Rapunzel 2 (rpz2), Danio rerio

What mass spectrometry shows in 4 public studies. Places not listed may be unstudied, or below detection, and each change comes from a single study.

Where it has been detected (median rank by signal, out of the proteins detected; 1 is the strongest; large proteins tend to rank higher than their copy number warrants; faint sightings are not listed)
- gastrointestinal tract [no. 320 of 1700 (1 study)]
- liver [no. 2400 of 5200 (1 study)]
- larval trunk [no. 3500 of 5700 (1 study)]

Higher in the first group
- day 14 (stationary phase) vs day 8 (exponential phase) — zebrafish PAC2 embryonic cell line cultured cells — 3× (n=4)
- day 28 (late stationary phase) vs day 4 (early exponential phase) — zebrafish PAC2 embryonic cell line cultured cells — 3.6× (n=3)